**Arabidopsis thaliana CHER1 Choline transporter protein 1**

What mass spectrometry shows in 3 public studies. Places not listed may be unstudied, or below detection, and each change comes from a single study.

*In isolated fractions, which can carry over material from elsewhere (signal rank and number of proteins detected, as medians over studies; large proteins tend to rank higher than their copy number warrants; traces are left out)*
- cultured cells, clathrin-coated vesicles: rank 330 of 3400 (1 study)

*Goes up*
- imbibed (48 h) vs after-ripened seeds, monosomal fraction — seeds of Arabidopsis thaliana accession Col-0 — 14× (n=3)
- imbibed (48 h) vs after-ripened seeds, monosomal fraction — seeds of Arabidopsis thaliana accession Cvi-0 — 1.8× (n=3)

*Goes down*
- nitrogen starvation vs control with nitrogen, in atg7 knockout — Arabidopsis thaliana plants — 2.1× (n=4)